# RALA (RAS like proto-onco A) in Equus caballus

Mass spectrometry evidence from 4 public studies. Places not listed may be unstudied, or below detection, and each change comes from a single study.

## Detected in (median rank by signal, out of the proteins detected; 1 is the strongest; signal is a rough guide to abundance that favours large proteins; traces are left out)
superficial digital flexor tendon  rank 920 of 4600 (1 study)
common digital extensor tendon  rank 860 of 3800 (1 study)
deep digital flexor tendon  rank 920 of 3900 (1 study)
right atrium  rank 1400 of 4800 (1 study)
left ventricle  rank 1400 of 4500 (1 study)
right ventricle  rank 1500 of 4600 (1 study)
left atrium  rank 1600 of 3500 (2 studies, 1500 to 1700)
myofibroblasts  rank 2000 of 3200 (1 study)